Title: Sus scrofa NCEH1 – Neutral cholesterol ester hydrolase 1

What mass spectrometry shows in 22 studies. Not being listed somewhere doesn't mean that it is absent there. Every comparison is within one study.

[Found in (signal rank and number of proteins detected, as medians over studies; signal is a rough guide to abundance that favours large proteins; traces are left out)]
  pituitary gland; rank 110 of 6400 (1 study)
  right ventricle; rank 200 of 5000 (1 study)
  left ventricle; rank 210 of 5000 (1 study)
  heart; rank 220 of 2400 (1 study)
  right atrium; rank 330 of 5200 (1 study)
  left atrium; rank 360 of 5200 (1 study)
  heart left ventricle; rank 270 of 2400 (2 studies, 260 to 280)
  anterior pituitary cells; rank 580 of 6400 (1 study)
  heart; rank 310 of 1400 (1 study)
  caudate nucleus; rank 940 of 5100 (1 study)
  cerebral cortex; rank 1200 of 4600 (1 study)
  pancreas; rank 1400 of 6500 (2 studies, 1100 to 1800)
  cecum; rank 1100 of 3500 (1 study)
  granulosa cells; rank 1300 of 3700 (2 studies, 1200 to 1300)
  pancreatic ductal organoids; rank 2300 of 8300 (1 study)
  lung; rank 2000 of 6100 (1 study)
  skeletal muscle; rank 1600 of 3000 (1 study)
  proximal colon; rank 1800 of 3500 (1 study)
  lung; rank 2000 of 4600 (1 study)
  kidney; rank 1700 of 3300 (1 study)
  liver; rank 2300 of 5600 (1 study)
  endometrium; rank 2500 of 5100 (1 study)
  duodenum; rank 2100 of 3500 (1 study)
  longissimus dorsi muscle; rank 3000 of 5100 (1 study)

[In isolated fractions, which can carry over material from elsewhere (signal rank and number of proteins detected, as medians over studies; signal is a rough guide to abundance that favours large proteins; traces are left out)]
  gastric parietal cells, stimulation-associated vesicles; rank 350 of 2400 (1 study)